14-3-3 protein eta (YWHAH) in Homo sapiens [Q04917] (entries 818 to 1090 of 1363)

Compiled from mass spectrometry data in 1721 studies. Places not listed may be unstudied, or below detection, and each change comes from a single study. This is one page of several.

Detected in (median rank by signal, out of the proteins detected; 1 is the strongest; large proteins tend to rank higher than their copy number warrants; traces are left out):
* gingival epithelial cells | rank 580 of 1100 (1 study)
* NCI-H23 cells | rank 1300 of 5400 (2 studies, 1000 to 1500)
* brown adipocytes | rank 960 of 3100 (1 study)
* iPSC-derived neural stem cells | rank 670 of 1500 (1 study)
* glioblastoma stem cells | rank 1000 of 3400 (1 study)
* astrocytes (Homo sapiens with Human immunodeficiency virus 1 with Severe acute respiratory syndrome coronavirus 2) | rank 1300 of 5600 (1 study)
* iPSC-derived neural stem cells (Homo sapiens with Dengue virus) | rank 680 of 1500 (1 study)
* skeletal muscle fibers | rank 820 of 2200 (7 studies, 450 to 1500)
* urothelial tumoroids | rank 1100 of 3800 (1 study)
* Huh7 cells (Homo sapiens with SARS coronavirus) | rank 1400 of 6500 (1 study)
* sural nerve | rank 550 of 920 (1 study)
* dermis | rank 910 of 2500 (2 studies, 580 to 1200)
* adipocytes | rank 1100 of 3700 (2 studies)
* NCI-H660 cells | rank 1800 of 9500 (1 study)
* leukocytes | rank 540 of 880 (1 study)
* cultured breast cell line | rank 1500 of 6900 (1 study)
* DKFZ-BT40 cells | rank 1400 of 5600 (1 study)
* sperm | rank 1200 of 4000 (7 studies, 780 to 1700)
* K029A cells | rank 1500 of 6600 (1 study)
* bile | rank 840 of 2000 (2 studies, 740 to 940)
* CD3+ T cells | rank 1000 of 3100 (1 study)
* gingival crevicular fluid | rank 560 of 880 (1 study)
* conventional CD4+ T cells | rank 1000 of 3000 (1 study)
* right ventricle myocardium | rank 970 of 2600 (1 study)
* MO3.13 cells | rank 820 of 1800 (4 studies, 430 to 1700)
* BPH1 cells | rank 760 of 1600 (1 study)
* NP/inner annulus fibrosus | rank 600 of 990 (1 study)
* VCaP cells | rank 1500 of 6300 (2 studies, 1400 to 1600)
* liver microtissues | rank 700 of 1300 (1 study)
* white blood cells | rank 880 of 2100 (2 studies, 140 to 1600)
* SCC-25 cells | rank 1100 of 3300 (1 study)
* prostate tumor orthograft (Homo sapiens with Mus musculus) | rank 1100 of 3000 (1 study)
* neural retina | rank 560 of 810 (1 study)
* valve interstitial cells | rank 1700 of 7600 (1 study)
* NCI-H838 cells | rank 1100 of 3100 (1 study)
* RT-112 cells | rank 1000 of 2600 (2 studies, 650 to 1400)
* blood plasma | rank 620 of 930 (3 studies, 190 to 660)
* nucleus pulposus | rank 580 of 830 (1 study)
* RMG-1 cells | rank 1000 of 2500 (1 study)
* diffuse intrinsic pontine glioma cells | rank 1000 of 2600 (1 study)
* OVSAHO cells | rank 1400 of 5000 (1 study)
* OV231 cells | rank 1700 of 7200 (1 study)
* OMM2.3 cells | rank 1200 of 3300 (1 study)
* skeletal muscle | rank 1000 of 2400 (13 studies, middle half 790 to 1100)
* NCM460 cells | rank 750 of 1300 (1 study)
* breast cell lines | rank 1000 of 2300 (1 study)
* metastatic pancreatic ductal adenocarcinoma tumor | rank 1700 of 7000 (1 study)
* LNCaP cells | rank 1500 of 5000 (8 studies, middle half 1300 to 1800)
* skin tumor | rank 1200 of 3500 (2 studies, 160 to 2300)
* ileal surface epithelium | rank 680 of 1100 (1 study)
* RH36 cells | rank 1400 of 4300 (1 study)
* LM3 cells | rank 1500 of 5300 (1 study)
* cardiac microtissue | rank 1200 of 3300 (1 study)
* myospheres | rank 1100 of 2500 (1 study)
* VL-17A cells | rank 1700 of 6100 (1 study)
* gastric tumor tissue | rank 820 of 1500 (1 study)
* kidney tubulointerstitium | rank 1800 of 6800 (1 study)
* KYSE-270 cells | rank 2000 of 8300 (1 study)
* naive T cells | rank 1600 of 5400 (1 study)
* metastatic tumor | rank 990 of 2100 (1 study)
* PC-3 and PC-3M cells | rank 1100 of 2600 (1 study)
* gingiva | rank 830 of 1400 (1 study)
* outer annulus fibrosus | rank 850 of 1500 (1 study)
* H1792 cells | rank 1200 of 2900 (1 study)
* iPSC-derived neural stem cells (Homo sapiens with Zika virus) | rank 860 of 1500 (1 study)
* heart left ventricle | rank 1200 of 3100 (5 studies, 820 to 1600)
* Patu-T cells | rank 1200 of 2800 (1 study)
* air-liquid interface bronchial epithelial cultures (Homo sapiens with Rhinovirus C) | rank 980 of 1900 (1 study)
* MKN45 cells | rank 1100 of 2400 (1 study)
* iPSC-derived endothelial cells | rank 1900 of 6700 (1 study)
* skull bone marrow | rank 1500 of 4300 (1 study)
* H4 cells | rank 1700 of 5100 (1 study)
* gastric tumor stroma | rank 920 of 1500 (1 study)
* NUGC-4 cells | rank 1100 of 2300 (1 study)
* B-ALL cells | rank 1000 of 1800 (1 study)
* 3D bone model | rank 1400 of 3300 (1 study)
* gastric tumor tissue immune cells | rank 980 of 1600 (1 study)
* 1411H cells | rank 1100 of 2100 (1 study)
* testis | rank 1500 of 3900 (2 studies, 1100 to 2000)
* hepatocytes | rank 1500 of 3500 (7 studies, 780 to 1800)
* N/TERT-1 keratinocytes | rank 2100 of 6900 (1 study)
* AML blasts | rank 1900 of 5800 (2 studies, 470 to 3400)
* LNCaP AI cells | rank 2100 of 6700 (1 study)
* chorionic villi | rank 1000 of 1500 (1 study)
* low-grade serous ovarian cancer cells | rank 1500 of 3400 (1 study)
* cytotrophoblast progenitor cells | rank 1500 of 2900 (1 study)
* ACH-3P cells | rank 1400 of 2600 (1 study)
* HSC-6 cells | rank 1600 of 3200 (1 study)
* Flp-In T-REx 293 cells | rank 2600 of 8300 (1 study)
* TIG-3 cells | rank 2400 of 6700 (1 study)
* BT12 cells | rank 1400 of 2400 (1 study)
* MDA-MB-231-LM2 cells | rank 2200 of 5600 (1 study)
* intracellular in epithelial cells (Pseudomonas aeruginosa with Homo sapiens) | rank 2000 of 4200 (1 study)
* ReN-derived astrocytes | rank 1500 of 2300 (1 study)
* urine | rank 1400 of 2000 (1 study)
* telencephalic organoids | rank 2400 of 5900 (1 study)
* CHLA-266 cells | rank 1600 of 2700 (1 study)
* fibroblasts (Homo sapiens with Human betaherpesvirus 5) | rank 2700 of 6900 (1 study)
* HFF cells infected with parasites (Toxoplasma gondii with Homo sapiens) | rank 2200 of 4000 (1 study)

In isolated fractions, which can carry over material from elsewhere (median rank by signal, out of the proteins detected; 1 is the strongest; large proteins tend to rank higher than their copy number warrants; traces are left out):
* iPSC-derived motor neurons, synaptosomes | rank 20 of 3300 (1 study)
* OVCAR-8 cells, cell surface | rank 29 of 1300 (1 study)
* U-87 MG cells, extracellular vesicles | rank 13 of 210 (1 study)
* frontal cortex, sarkosyl-insoluble fraction | rank 64 of 2100 (1 study)
* HL-60 cells, nucleus | rank 60 of 1900 (1 study)
* nasal epithelial cells, mucus | rank 99 of 4000 (1 study)
* bronchial epithelial cells, mucus | rank 100 of 4000 (1 study)
* retina, extracellular vesicles | rank 88 of 1300 (1 study)
* BJ fibroblasts, protein aggregates | rank 99 of 1500 (1 study)
* cerebral cortex, synaptosomes | rank 76 of 840 (1 study)
* cerebral cortex, insoluble fraction | rank 93 of 1200 (1 study)
* THP-1 cells, culture medium | rank 120 of 2000 (1 study)
* NCCIT cells, membranes | rank 170 of 3400 (1 study)
* parietal cortex, extracellular matrix | rank 72 of 590 (1 study)
* H69AR cells, membranes | rank 88 of 830 (1 study)
* brain microvascular endothelial cells, culture medium | rank 130 of 1700 (1 study)
* Man-13 embryonic stem cells, culture medium | rank 150 of 2300 (1 study)
* Expi293F cells, extracellular vesicles | rank 170 of 2900 (1 study)
* umbilical vein endothelial cells, mitochondria (Homo sapiens with Acinetobacter baumannii) | rank 160 of 2600 (1 study)
* neuroblastoma tumoroids, culture medium | rank 120 of 1200 (1 study)
* naive pluripotent stem cells, chromatin | rank 250 of 5600 (1 study)
* T cells, extracellular vesicles | rank 78 of 560 (1 study)
* frontal cortex, extracellular matrix | rank 100 of 900 (1 study)
* HPDE cells, culture medium | rank 150 of 2000 (1 study)
* MDA-MB-231 cells, cytosol | rank 220 of 4200 (1 study)
* pancreatic cells, culture medium | rank 66 of 370 (1 study)
* HIPEC cells, extracellular vesicles | rank 160 of 2200 (1 study)
* cerebral cortex, synaptoneurosomes | rank 260 of 5400 (1 study)
* U937 cells, culture medium | rank 160 of 2100 (1 study)
* foreskin fibroblasts, cytoplasm | rank 280 of 5900 (1 study)
* MDA-MB-231 cells, membranes | rank 250 of 4300 (1 study)
* middle frontal gyrus, membranes | rank 160 of 1700 (1 study)
* brain, sarkosyl-insoluble fraction | rank 190 of 2500 (1 study)
* platelets, secretome | rank 170 of 1900 (1 study)
* HUVEC, culture medium | rank 220 of 3100 (1 study)
* HIPEC cells, extracellular vesicles (Homo sapiens with Human betaherpesvirus 5) | rank 190 of 2300 (1 study)
* HEK293T cells, microsomes | rank 320 of 6400 (1 study)
* K562 cells, lysosomal insoluble fraction | rank 240 of 3600 (1 study)
* brain, extracellular matrix | rank 140 of 1200 (1 study)
* lung, soluble fraction | rank 190 of 2300 (1 study)
* DiFi cells, supermeres | rank 130 of 1100 (2 studies, 120 to 150)
* BxPC-3 cells, culture medium | rank 210 of 2600 (1 study)
* prefrontal cortex, extracellular matrix | rank 77 of 350 (1 study)
* NBL-S cells, plasma membrane | rank 290 of 4800 (1 study)
* MHCC97L cells, culture medium | rank 140 of 1100 (1 study)
* HCT116 cells, extracellular vesicles | rank 150 of 1200 (2 studies, 50 to 250)
* HEK293 cells, culture medium | rank 210 of 2500 (1 study)
* neutrophils, cytosol | rank 130 of 980 (2 studies, 120 to 140)
* COLO 205 cells, culture medium | rank 210 of 2200 (1 study)
* platelets, extracellular vesicles | rank 100 of 570 (2 studies, 95 to 120)
* BEAS-2B cells, cytoplasm | rank 270 of 3800 (1 study)
* substantia nigra, neuromelanin granules | rank 190 of 1800 (1 study)
* Ewing sarcoma xenograft tumors, plasma membrane (Homo sapiens with Mus musculus) | rank 190 of 1800 (1 study)
* LoVo cells, culture medium | rank 210 of 2100 (1 study)
* fetal cortex cerebroids, cellular CHAPS-soluble fraction | rank 240 of 2700 (1 study)
* HT-29 cells, culture medium | rank 210 of 2200 (1 study)
* iPSC-derived astrocytes, extracellular vesicles | rank 280 of 3600 (1 study)
* HT-29 cells, extracellular vesicles | rank 230 of 2300 (1 study)
* neuroblastoma xenograft, plasma membrane | rank 310 of 4300 (1 study)
* HepG2 cells, culture medium | rank 160 of 1100 (1 study)
* N/TERT keratinocytes, culture medium | rank 130 of 740 (1 study)
* IMR-90 cells, soluble fraction | rank 420 of 7100 (1 study)
* AC16 cells, extracellular vesicles | rank 220 of 2000 (1 study)
* prefrontal cortex, large extracellular vesicles | rank 160 of 1100 (1 study)
* NB-EBC1 cells, plasma membrane | rank 360 of 5000 (1 study)
* umbilical vein endothelial cells, mitochondria | rank 280 of 2900 (1 study)
* pancreatic ductal adenocarcinoma cells, secretome | rank 290 of 3100 (1 study)
* 16HBE14o- cells, extracellular vesicles | rank 180 of 1200 (1 study)
* HEK293F cells, cytoplasm | rank 400 of 5700 (1 study)
* JEG-3 cells, extracellular vesicles (Homo sapiens with Zika virus) | rank 210 of 1600 (1 study)
* MDA-MB-231 cells, nucleus | rank 360 of 4600 (1 study)
* H1299 cells, extracellular vesicles | rank 140 of 640 (1 study)
* JEG-3 cells, extracellular vesicles | rank 220 of 1600 (1 study)
* MRC-5 cells, membranes | rank 160 of 870 (1 study)
* PLB-985 cells, extracellular vesicles (Homo sapiens with Aspergillus fumigatus) | rank 220 of 1500 (1 study)
* frontal cortex, high-speed pellet | rank 180 of 1100 (1 study)
* cerebral cortex, microvessels | rank 440 of 6100 (1 study)
* induced pluripotent stem cells, culture medium | rank 220 of 1600 (1 study)
* THP-1 macrophages, culture medium | rank 190 of 1100 (2 studies, 81 to 290)
* brain, total lysate | rank 180 of 1100 (1 study)
* HNSCC cell lines, culture medium | rank 310 of 3000 (1 study)
* ARPE-19 cells, extracellular vesicles | rank 240 of 1700 (1 study)
* PLB-985 cells, extracellular vesicles | rank 220 of 1500 (1 study)
* MOLM-14 cells, extracellular vesicles | rank 310 of 2800 (1 study)
* HEK293 cells, cytosol | rank 270 of 2200 (2 studies, 35 to 500)
* breast cancer cell lines, culture medium | rank 220 of 1500 (1 study)
* endothelial cells, soluble fraction | rank 130 of 530 (1 study)
* fibroblasts, cytosol | rank 450 of 6100 (1 study)
* amniotic epithelial cells, culture medium | rank 180 of 890 (1 study)
* iPSC-derived astrocytes, culture medium | rank 330 of 3100 (1 study)
* monocyte-derived macrophages, culture medium | rank 180 of 930 (1 study)
* PANC-1 cells, culture medium | rank 280 of 2200 (2 studies, 270 to 290)
* glioblastoma cells, culture medium | rank 290 of 2400 (1 study)
* Jurkat cells, extracellular vesicles | rank 330 of 3100 (2 studies, 240 to 430)
* HCT116 cells, culture medium | rank 300 of 2400 (2 studies, 250 to 350)
* A3.01 cells, extracellular vesicles | rank 170 of 770 (1 study)
* MCF10A cells, extracellular vesicles | rank 200 of 1000 (3 studies, 180 to 420)
* iPSC-derived cardiomyocytes, culture medium | rank 240 of 1500 (1 study)
* blood, depleted of abundant proteins | rank 200 of 1100 (1 study)
* brain, extracellular vesicles | rank 310 of 2400 (2 studies, 77 to 540)
* hippocampus, lysis buffer extract | rank 410 of 4300 (1 study)
* LAPC-4 cells, extracellular vesicles | rank 470 of 5600 (1 study)
* angular gyrus, Sarkosyl-soluble fraction | rank 400 of 4000 (1 study)
* MIA PaCa-2 cells, soluble fraction | rank 280 of 2000 (1 study)
* subventricular zone, extracellular matrix | rank 170 of 700 (1 study)
* blood plasma, extracellular vesicles | rank 190 of 880 (8 studies, middle half 180 to 200)
* LoVo cells, extracellular vesicles | rank 280 of 2000 (1 study)
* ascites, extracellular vesicles | rank 310 of 2400 (2 studies)
* fibroblasts, cytosol (Homo sapiens with Murine respirovirus) | rank 500 of 5900 (1 study)
* SH-SY5Y cells, plasma membrane | rank 440 of 4600 (1 study)
* substantia nigra pars compacta, neuromelanin granules | rank 230 of 1200 (1 study)
* HS-5 cells, culture medium | rank 290 of 1900 (1 study)
* H1975 cells, culture medium | rank 230 of 1200 (1 study)
* apoptotic bodies, extracellular vesicles | rank 320 of 2200 (1 study)
* trophectoderm stem cells, extracellular vesicles | rank 320 of 2300 (1 study)
* tumoroids, culture medium | rank 190 of 760 (1 study)
* white matter, extracellular vesicles | rank 410 of 3500 (1 study)
* iPSC-derived astrocytes, extracellular vesicles (Homo sapiens with JC polyomavirus) | rank 420 of 3600 (1 study)
* SW480 cells, culture medium | rank 420 of 3700 (2 studies, 290 to 550)
* prefrontal cortex, extracellular vesicles | rank 200 of 820 (1 study)
* hippocampus, extracellular vesicles | rank 210 of 870 (1 study)
* NLF cells, plasma membrane | rank 480 of 4300 (1 study)
* aortic valve, extracellular vesicles | rank 220 of 900 (1 study)
* Kelly cells, plasma membrane | rank 430 of 3400 (1 study)
* Huh7 cells, cytoplasm | rank 560 of 5700 (1 study)
* cardiac progenitor cells, extracellular vesicles | rank 250 of 1100 (2 studies, 240 to 250)
* Caco-2 cells, culture medium | rank 350 of 2200 (1 study)
* SW480 cells, extracellular vesicles | rank 300 of 1600 (2 studies, 270 to 340)
* retina, lysis buffer extract | rank 500 of 4400 (1 study)
* cerebral cortex, sarkosyl-insoluble fraction | rank 330 of 1800 (1 study)
* bronchoalveolar lavage fluid, depleted of abundant proteins | rank 260 of 1200 (2 studies, 160 to 380)
* MCF7 cells, nucleus | rank 240 of 980 (1 study)
* MDA-MB-468 cells, culture medium | rank 380 of 2400 (1 study)
* ASC52telo cells, extracellular vesicles | rank 480 of 3700 (1 study)
* amniotic mesenchymal stem cells, culture medium | rank 240 of 970 (1 study)
* MDA-MB-231 cells, extracellular vesicles | rank 340 of 1800 (6 studies, 92 to 480)
* keratinocytes, culture medium | rank 320 of 1600 (1 study)
* fibroblasts, mitochondria-enriched membranes | rank 450 of 3100 (1 study)
* AsPC-1 cells, culture medium | rank 300 of 1300 (1 study)
* virions (Human betaherpesvirus 5 with Homo sapiens) | rank 390 of 2300 (2 studies, 200 to 580)
* MIA PaCa-2 cells, culture medium | rank 420 of 2600 (2 studies, 340 to 490)
* H522 cells, culture medium | rank 290 of 1300 (1 study)
* SUIT-2 cells, culture medium | rank 360 of 1900 (1 study)
* KM12L4a cells, culture medium | rank 440 of 2700 (1 study)
* cingulate gyrus, sarkosyl-insoluble fraction | rank 280 of 1100 (1 study)
* SK-OV-3 cells, extracellular vesicles | rank 290 of 1200 (1 study)
* aorta, anion exchange early peak | rank 290 of 1200 (1 study)
* blood plasma, depleted of abundant proteins | rank 460 of 3000 (3 studies, 370 to 670)
* liver, RIPA-soluble fraction | rank 400 of 2200 (1 study)
* SW1573 cells, culture medium | rank 270 of 970 (1 study)
* aorta, anion exchange late peak | rank 300 of 1200 (1 study)
* U2OS cells, mitochondria-enriched membranes | rank 550 of 3900 (1 study)
* MDA-MB-231 cells, culture medium | rank 460 of 2700 (3 studies, 160 to 580)
* HEK293 cells, soluble fraction | rank 580 of 4300 (1 study)
* CD4+ T cells, extracellular vesicles | rank 280 of 1000 (1 study)
* amniotic fluid, extracellular vesicles | rank 520 of 3400 (3 studies, 510 to 520)
* colorectal cancer cell lines, culture medium | rank 580 of 4100 (1 study)
* retina, RIPA buffer extract | rank 610 of 4600 (1 study)
* frontal cortex, aggregate-depleted supernatant | rank 360 of 1500 (1 study)
* MDS-L cells, nucleus | rank 450 of 2400 (1 study)
* KE-37 cells, centrosomes | rank 500 of 3000 (1 study)
* prostate cancer cells, culture medium | rank 550 of 3600 (2 studies, 220 to 890)
* substantia nigra, synaptosomes | rank 300 of 1100 (1 study)
* induced pluripotent stem cells, mitochondria-enriched membranes | rank 540 of 3300 (1 study)
* HCT116 cells, membranes | rank 580 of 3800 (1 study)
* lung cancer cell lines, culture medium | rank 600 of 4100 (1 study)
* fetal cortex cerebroids, soluble ECM fraction | rank 500 of 2800 (1 study)
* pancreatic stellate cells, culture medium | rank 430 of 2100 (1 study)
* DiFi cells, extracellular nanoparticles | rank 340 of 1300 (1 study)
* pancreatic cancer cell lines, culture medium | rank 520 of 2900 (2 studies, 460 to 580)
* cancer-associated fibroblasts, culture medium | rank 610 of 4100 (1 study)
* BEAS-2B cells, nucleus | rank 570 of 3600 (1 study)
* hippocampus, RIPA buffer extract | rank 620 of 4200 (1 study)
* cerebral organoids, extracellular vesicles | rank 340 of 1300 (1 study)